**Ribonuclease T (rnt), Pseudomonas putida [Q88NW8]**

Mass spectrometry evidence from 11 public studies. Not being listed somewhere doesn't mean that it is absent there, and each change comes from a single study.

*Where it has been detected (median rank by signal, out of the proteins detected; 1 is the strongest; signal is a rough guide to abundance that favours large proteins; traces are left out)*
  cultured cells; rank 1100 of 2100 (11 studies, middle half 990 to 1300)

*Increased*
  Pseudomonas putida KT2440 strain HGL0496 cultured in M9 glucose medium; isoprenol vs no isoprenol: 2.2× (n=3)
  Pseudomonas putida KT2440 strain HGL0500 cultured in M9 glucose medium; isoprenol vs no isoprenol: 3.5× (n=3)
  Pseudomonas putida KT2440 strain HGL0638 cultured in M9 glucose medium; isoprenol vs no isoprenol: 2.2× (n=3)
  Pseudomonas putida KT2440 strain HGL0640 cultured in M9 glucose medium; isoprenol vs no isoprenol: 2.2× (n=3)
  genome-reduced Pseudomonas putida KT2440 SEM1.4 cells grown on acetate minimal medium; acetate-evolved clone vs parental strain, both grown in 100 mM acetate: 2.2× (n=4)

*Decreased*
  Pseudomonas putida KT2440 engineered strain 2595; 48 h vs 8 h in deepwell plates: 3.5× (n=3)